Equus caballus Isoform of A0A3Q2L2I0, NADH:ubiquinone oxidoreductase subunit C2 (NDUFC2)

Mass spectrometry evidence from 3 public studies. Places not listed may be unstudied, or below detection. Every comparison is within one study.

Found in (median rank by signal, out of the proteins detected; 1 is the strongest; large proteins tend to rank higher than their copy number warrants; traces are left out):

• left atrium	rank 290 of 2800 (2 studies, 170 to 420)
• left ventricle	rank 370 of 2700 (1 study)
• right atrium	rank 450 of 3000 (1 study)
• deep digital flexor tendon	rank 2300 of 3900 (1 study)